# BP0101B, Alpha/beta hydrolase in Bordetella pertussis

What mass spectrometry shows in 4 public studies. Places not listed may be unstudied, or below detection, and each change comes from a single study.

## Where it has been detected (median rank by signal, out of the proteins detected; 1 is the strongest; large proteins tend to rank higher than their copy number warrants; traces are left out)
• cultured cells	#310 of 1500 (3 studies, 210 to 840)

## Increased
• hfq deletion vs wild type, both in iron-depleted medium — Bordetella pertussis Tohama I cultured in Steiner-Scholte medium — quantified only in hfq mutant iron-depleted (n=4)

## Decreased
• hfq deletion vs wild type, both in iron-replete medium — Bordetella pertussis Tohama I cultured in Steiner-Scholte medium — quantified only in WT iron-replete (n=4)
• iron-depleted vs iron-replete medium, wild type — Bordetella pertussis Tohama I cultured in Steiner-Scholte medium — quantified only in WT iron-replete (n=4)